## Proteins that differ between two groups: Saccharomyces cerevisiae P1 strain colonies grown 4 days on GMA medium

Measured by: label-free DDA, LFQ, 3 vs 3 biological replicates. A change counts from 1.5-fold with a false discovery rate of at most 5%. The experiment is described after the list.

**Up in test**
  Arrestin-related trafficking adapter 3 (ALY2) [P47029]  2.5×, 3/3 agree, q=0.0004
  NADP-dependent alcohol dehydrogenase 6 (ADH6) [Q04894]  2.5×, 3/3 agree, q=3e-05
  Acyl-coenzyme A oxidase (POX1) [P13711]  2.4×, 3/3 agree, q=3e-05
  Protein arginine N-methyltransferase SFM1 (SFM1) [Q12314]  2.1×, 3/3 agree, q=0.0001
  Triacylglycerol lipase 3 (TGL3) [P40308]  2×, 2/2 agree, q=0.009
  Protein PBDC1 homolog (YPL225W) [Q08971]  2×, 3/3 agree, q=0.0007
  Isopentenyl-diphosphate delta-isomerase (IDI1) [P15496]  1.9×, 3/3 agree, q=0.0001
  Inositol hexakisphosphate kinase 1 (KCS1) [Q12494]  1.9×, 3/3 agree, q=0.0006
  Kinetochore-associated protein NNF1 (NNF1) [P47149]  1.9×, 3/3 agree, q=0.007
  Glycerol-1-phosphate phosphohydrolase 1 (GPP1) [P41277]  1.9×, 3/3 agree, q=0.0003
  Inositol-3-phosphate synthase (INO1) [P11986]  1.9×, 3/3 agree, q=9e-05
  NADPH-dependent methylglyoxal reductase GRE2 (GRE2) [Q12068]  1.8×, 3/3 agree, q=6e-05
  Family of serine hydrolases 1 (FSH1) [P38777]  1.8×, 3/3 agree, q=6e-05
  Protein N-terminal and lysine N-methyltransferase EFM7 (NNT1) [Q05874]  1.8×, 3/3 agree, q=0.002
  Alcohol dehydrogenase 2 (ADH2) [P00331]  1.8×, 3/3 agree, q=0.001
  Uncharacterized transporter ESBP6 (ESBP6) [P53918]  1.8×, 3/3 agree, q=0.005
  Homocysteine S-methyltransferase 2 (SAM4) [Q08985]  1.8×, 3/3 agree, q=0.0007
  Uncharacterized protein YLR179C (YLR179C) [Q06252]  1.8×, 3/3 agree, q=0.002
  Eukaryotic translation initiation factor 6 (TIF6) [Q12522]  1.8×, 3/3 agree, q=0.0004
  Acyl-protein thioesterase 1 (YLR118C) [Q12354]  1.7×, 3/3 agree, q=0.002
  Regulation of enolase protein 1 (REE1) [P40893]  1.7×, 3/3 agree, q=0.0002
  Ceramide very long chain fatty acid hydroxylase SCS7 (SCS7) [Q03529]  1.7×, 3/3 agree, q=0.005
  Essential nuclear protein 1 (ENP1) [P38333]  1.7×, 3/3 agree, q=0.0006
  Histone chaperone ASF1 (ASF1) [P32447]  1.7×, 3/3 agree, q=0.0008
  Adenosine 5'-monophosphoramidase HNT1 (HNT1) [Q04344]  1.7×, 3/3 agree, q=0.0004
  Peroxisomal catalase A (CTA1) [P15202]  1.7×, 3/3 agree, q=0.0003
  UPF0587 protein YCR090C (YCR090C) [P25654]  1.7×, 3/3 agree, q=0.001
  Mitochondrial import inner membrane translocase subunit TIM12 (TIM12) [P32830]  1.7×, 3/3 agree, q=0.002
  Ribosome biogenesis protein MAK21 (MAK21) [Q12176]  1.7×, 3/3 agree, q=0.001
  Kinetochore protein SLK19 (SLK19) [Q08581]  1.7×, 3/3 agree, q=0.009
  Cytosine deaminase (FCY1) [Q12178]  1.7×, 3/3 agree, q=0.0003
  EKC/KEOPS complex subunit PCC1 (PCC1) [Q3E833]  1.7×, 3/3 agree, q=0.002
  Nucleolar complex-associated protein 3 (NOC3) [Q07896]  1.7×, 3/3 agree, q=0.001
  3,4-dihydroxy-2-butanone 4-phosphate synthase (RIB3) [Q99258]  1.7×, 3/3 agree, q=0.0003
  Carboxylic acid transporter protein homolog (JEN1) [P36035]  1.7×, 3/3 agree, q=0.0005
  PtdIns3K complex I subunit atg38 (ATG38) [Q05789]  1.6×, 3/3 agree, q=0.009
  N-(5'-phosphoribosyl)anthranilate isomerase (TRP1) [P00912]  1.6×, 3/3 agree, q=0.001
  Aldehyde dehydrogenase 5, mitochondrial (ALD5) [P40047]  1.6×, 3/3 agree, q=0.0006
  Adenosine kinase (ADO1) [P47143]  1.6×, 3/3 agree, q=0.0008
  Free methionine-R-sulfoxide reductase (YKL069W) [P36088]  1.6×, 3/3 agree, q=0.0003
  Dihydroorotase (URA4) [P20051]  1.6×, 3/3 agree, q=0.0006
  Hsp90 co-chaperone HCH1 (HCH1) [P53834]  1.6×, 3/3 agree, q=0.008
  Pyridoxal 5'-phosphate synthase subunit SNZ1 (SNZ1) [Q03148]  1.6×, 3/3 agree, q=0.004
  General transcriptional corepressor TUP1 (TUP1) [P16649]  1.6×, 3/3 agree, q=0.0003
  Acireductone dioxygenase (ADI1) [Q03677]  1.6×, 3/3 agree, q=0.002
  Uncharacterized protein YML079W (YML079W) [Q03629]  1.6×, 3/3 agree, q=0.002
  Deoxyhypusine hydroxylase (LIA1) [P47120]  1.6×, 3/3 agree, q=0.0002
  Protein OS-9 homolog (YOS9) [Q99220]  1.6×, 3/3 agree, q=0.01
  3-isopropylmalate dehydratase (LEU1) [P07264]  1.6×, 3/3 agree, q=0.0002
  Protein HRI1 (HRI1) [Q05905]  1.6×, 3/3 agree, q=0.0003
  3'(2'),5'-bisphosphate nucleotidase (MET22) [P32179]  1.6×, 3/3 agree, q=0.0008
  2-(3-amino-3-carboxypropyl)histidine synthase subunit 2 (DPH2) [P32461]  1.6×, 3/3 agree, q=0.002
  Cytosolic Fe-S cluster assembly factor NAR1 (NAR1) [P23503]  1.6×, 3/3 agree, q=0.008
  Guanylate kinase (GUK1) [P15454]  1.6×, 3/3 agree, q=0.0003
  Uncharacterized protein YNL134C (YNL134C) [P53912]  1.6×, 3/3 agree, q=0.001
  Histone H1 (HHO1) [P53551]  1.6×, 3/3 agree, q=0.003
  Peroxisomal hydratase-dehydrogenase-epimerase (FOX2) [Q02207]  1.6×, 3/3 agree, q=0.0003
  Glycerol-1-phosphate phosphohydrolase 2 (GPP2) [P40106]  1.6×, 3/3 agree, q=0.002
  Nuclear import protein MOG1 (MOG1) [P47123]  1.6×, 3/3 agree, q=0.006
  Kinetochore protein SPC24 (SPC24) [Q04477]  1.6×, 3/3 agree, q=0.01
  Ribosome assembly protein RRB1 (RRB1) [Q04225]  1.6×, 3/3 agree, q=0.002
  Mediator of replication checkpoint protein 1 (MRC1) [P25588]  1.6×, 3/3 agree, q=0.01
  6-phosphogluconolactonase 3 (SOL3) [P38858]  1.5×, 3/3 agree, q=0.0004
  Nuclear protein STH1/NPS1 (STH1) [P32597]  1.5×, 3/3 agree, q=0.001
  Small nuclear ribonucleoprotein G (SMX2) [P40204]  1.5×, 3/3 agree, q=0.04
  Mitochondrial protein import protein ZIM17 (ZIM17) [P42844]  1.5×, 3/3 agree, q=0.01
  Enolase-phosphatase E1 (UTR4) [P32626]  1.5×, 3/3 agree, q=0.006
  DNA-directed RNA polymerases I, II, and III subunit RPABC5 (RPB10) [P22139]  1.5×, 3/3 agree, q=0.002
  DASH complex subunit ASK1 (ASK1) [P35734]  1.5×, 3/3 agree, q=0.004
  Succinate dehydrogenase assembly factor 1, mitochondrial (SDH6) [Q3E785]  1.5×, 3/3 agree, q=0.02
  Protein SRN2 (SRN2) [Q99176]  1.5×, 3/3 agree, q=0.01
  Regulatory protein CAT8 (CAT8) [P39113]  1.5×, 3/3 agree, q=0.004
  Paxillin-like protein 1 (PXL1) [P36166]  1.5×, 3/3 agree, q=0.005
  Eukaryotic translation initiation factor eIF-1 (SUI1) [P32911]  1.5×, 3/3 agree, q=0.0002
  Periodic tryptophan protein 1 (PWP1) [P21304]  1.5×, 3/3 agree, q=0.002
  Uncharacterized protein YBR053C (YBR053C) [P38235]  1.5×, 3/3 agree, q=0.003
  Probable 26S proteasome regulatory subunit p28 (NAS6) [P50086]  1.5×, 3/3 agree, q=0.0004
  PHO85 cyclin-8 (PCL8) [Q08966]  1.5×, 3/3 agree, q=0.02
  Peroxisomal membrane protein LPX1 (LPX1) [Q12405]  1.5×, 3/3 agree, q=0.004
  Protein CASP (COY1) [P34237]  1.5×, 3/3 agree, q=0.008
  H/ACA ribonucleoprotein complex subunit NOP10 (NOP10) [Q6Q547]  1.5×, 3/3 agree, q=0.002
  PAN2-PAN3 deadenylation complex subunit PAN3 (PAN3) [P36102]  1.5×, 3/3 agree, q=0.003
  Epsin-1 (ENT1) [Q12518]  1.5×, 3/3 agree, q=0.01
  Uncharacterized protein YKL187C (YKL187C) [P34231]  1.5×, 3/3 agree, q=0.003
  Actin-related protein 2/3 complex subunit 5 (ARC15) [P40518]  1.5×, 3/3 agree, q=0.0008

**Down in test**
  Peptidyl-prolyl cis-trans isomerase B (CPR2) [P23285]  6.4×, 3/3 agree, q=2e-05
  Cell wall mannoprotein PST1 (PST1) [Q12355]  2.9×, 3/3 agree, q=6e-05
  Plasma membrane ATPase 2 (PMA2) [P19657]  2.6×, 3/3 agree, q=0.0003
  Glutathione hydrolase proenzyme (ECM38) [Q05902]  2.5×, 3/3 agree, q=0.0002
  Protein YGP1 (YGP1) [P38616]  2.5×, 3/3 agree, q=2e-05
  Lysophospholipase 3 (PLB3) [Q08108]  2.4×, 3/3 agree, q=0.0002
  Alpha-agglutinin (SAG1) [P20840]  2.4×, 3/3 agree, q=7e-05
  Transketolase 2 (TKL2) [P33315]  2.3×, 3/3 agree, q=2e-05
  Heat shock protein SSA4 (SSA4) [P22202]  2.2×, 3/3 agree, q=3e-05
  Endochitinase (CTS1) [P29029]  2.1×, 3/3 agree, q=0.001
  Mitochondrial biogenesis regulation protein 1 (MBR1) [P23493]  2×, 3/3 agree, q=9e-05
  Uncharacterized protein YLR307C-A (YLR307C-A) [Q3E825]  2×, 2/2 agree, q=0.02
  Glyceraldehyde-3-phosphate dehydrogenase 1 (TDH1) [P00360]  2×, 3/3 agree, q=3e-05
  Peroxiredoxin TSA2 (TSA2) [Q04120]  2×, 2/2 agree, q=0.001
  Mannosyltransferase KTR6 (KTR6) [P54070]  2×, 3/3 agree, q=0.0004
  Probable family 17 glucosidase SCW11 (SCW11) [P53189]  1.9×, 3/3 agree, q=0.0004
  Uncharacterized oxidoreductase YJR096W (YJR096W) [P47137]  1.9×, 3/3 agree, q=0.0003
  Aspartic proteinase yapsin-3 (YPS3) [Q12303]  1.9×, 3/3 agree, q=0.003
  ATPase-stabilizing factor 15 kDa protein (STF2) [P16965]  1.9×, 3/3 agree, q=0.01
  Protein FMP16, mitochondrial (FMP16) [Q12497]  1.9×, 3/3 agree, q=0.02
  Glycogen phosphorylase (GPH1) [P06738]  1.8×, 3/3 agree, q=3e-05
  6-phosphogluconate dehydrogenase, decarboxylating 2 (GND2) [P53319]  1.8×, 3/3 agree, q=0.0005
  Glutamate decarboxylase (GAD1) [Q04792]  1.8×, 3/3 agree, q=7e-05
  NADPH-dependent alpha-keto amide reductase (YDL124W) [Q07551]  1.8×, 3/3 agree, q=3e-05
  Glucan 1,3-beta-glucosidase I/II (EXG1) [P23776]  1.8×, 3/3 agree, q=0.002
  Aldehyde dehydrogenase [NAD(P)+] 2 (ALD3) [P54114]  1.8×, 3/3 agree, q=7e-05
  Glycerol 2-dehydrogenase (NADP(+)) (GCY1) [P14065]  1.8×, 3/3 agree, q=0.0002
  Catalase T (CTT1) [P06115]  1.7×, 3/3 agree, q=0.0002
  Protein SIP18 (SIP18) [P50263]  1.7×, 3/3 agree, q=0.0006
  4-amino-5-hydroxymethyl-2-methylpyrimidine phosphate synthase THI5 (THI5) [P43534]  1.7×, 3/3 agree, q=0.0002
  Uncharacterized protein YDR461C-A (YDR461C-A) [Q2V2P7]  1.7×, 3/3 agree, q=0.006
  Glutamine synthetase (GLN1) [P32288]  1.7×, 3/3 agree, q=0.0002
  Meiotic sister chromatid recombination protein 1 (MSC1) [Q03104]  1.7×, 3/3 agree, q=7e-05
  Protein VHS2 (VHS2) [P40463]  1.7×, 3/3 agree, q=0.003
  Heat shock protein homolog SSE2 (SSE2) [P32590]  1.7×, 3/3 agree, q=0.0003
  Uncharacterized protein YMR206W (YMR206W) [Q03695]  1.7×, 2/2 agree, q=0.005
  UPF0659 protein YMR090W (YMR090W) [Q04304]  1.7×, 3/3 agree, q=0.0003
  Heat shock protein 78, mitochondrial (HSP78) [P33416]  1.6×, 3/3 agree, q=0.0002
  Hexokinase-1 (HXK1) [P04806]  1.6×, 3/3 agree, q=6e-05
  Alpha,alpha-trehalose-phosphate synthase [UDP-forming] 56 kDa subunit (TPS1) [Q00764]  1.6×, 3/3 agree, q=0.0002
  Uncharacterized protein YMR196W (YMR196W) [Q04336]  1.6×, 3/3 agree, q=0.0003
  Thiamine biosynthetic bifunctional enzyme (THI6) [P41835]  1.6×, 3/3 agree, q=0.001
  Periplasmic acid trehalase ATH1 (ATH1) [P48016]  1.6×, 3/3 agree, q=0.01
  Protein PET10 (PET10) [P36139]  1.6×, 3/3 agree, q=0.0003
  12 kDa heat shock protein (HSP12) [P22943]  1.6×, 3/3 agree, q=0.001
  Probable diacetyl reductase [(R)-acetoin forming] 2 (BDH2) [P39713]  1.6×, 3/3 agree, q=0.006
  Putative nitroreductase HBN1 (HBN1) [Q96VH4]  1.6×, 3/3 agree, q=0.001
  Zinc finger protein LEE1 (LEE1) [Q02799]  1.6×, 3/3 agree, q=0.004
  Phosphoglucomutase 2 (PGM2) [P37012]  1.6×, 3/3 agree, q=0.0002
  Copper metallothionein 1-2 (CUP1-2/CUP1-1) [P0CX81]  1.6×, 3/3 agree, q=0.02
  Glycogenin-2 (GLG2) [P47011]  1.6×, 3/3 agree, q=0.005
  Trehalose-phosphatase (TPS2) [P31688]  1.6×, 3/3 agree, q=0.0006
  Glucokinase-1 (GLK1) [P17709]  1.6×, 3/3 agree, q=0.0003
  Synaptobrevin homolog 1 (SNC1) [P31109]  1.6×, 3/3 agree, q=0.0003
  NADPH-dependent aldose reductase GRE3 (GRE3) [P38715]  1.6×, 3/3 agree, q=0.0003
  ATP-dependent (S)-NAD(P)H-hydrate dehydratase (NNR2) [P36059]  1.5×, 3/3 agree, q=0.009
  Small ribosomal subunit protein uS19 (RPS15) [Q01855]  1.5×, 3/3 agree, q=0.0007
  Heat shock protein 26 (HSP26) [P15992]  1.5×, 3/3 agree, q=0.0005
  2-hydroxyacyl-CoA lyase (PXP1) [P39994]  1.5×, 3/3 agree, q=0.002
  Cytochrome c oxidase assembly factor 3, mitochondrial (COA3) [Q3E7B2]  1.5×, 3/3 agree, q=0.04
  Cytosolic neutral trehalase (NTH1) [P32356]  1.5×, 3/3 agree, q=0.0003
  SCOCO-like protein 1 (SLO1) [Q3E784]  1.5×, 3/3 agree, q=0.01
  Protein GRE1 (GRE1) [Q08969]  1.5×, 3/3 agree, q=0.003
  Glycogen [starch] synthase isoform 2 (GSY2) [P27472]  1.5×, 3/3 agree, q=0.0008

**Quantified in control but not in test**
  Growth regulation protein (WHI2) [P12611]  3/3 replicates

The comparison: whi2 deletion vs wild type. WHI2 encodes a protein that partners with the phosphatases Psr1 and Psr2 and is needed for full induction of the Msn2/Msn4-dependent general stress response. Colonies of the P1 strain and of a WHI2 deletion derived from it were grown for four days on agar with glycerol and ethanol as carbon sources, and whole-colony proteins were compared.

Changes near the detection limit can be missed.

WHI2 was not detected in the deletion strain. Several stress-response proteins are lower in the mutant, including CTT1, SSA4, TSA2, GPH1 and GSY2, and CPR2 falls most, by 6.4-fold. ADH2, POX1 and the peroxisomal catalase CTA1 are higher; they are enzymes of non-fermentative and peroxisomal metabolism.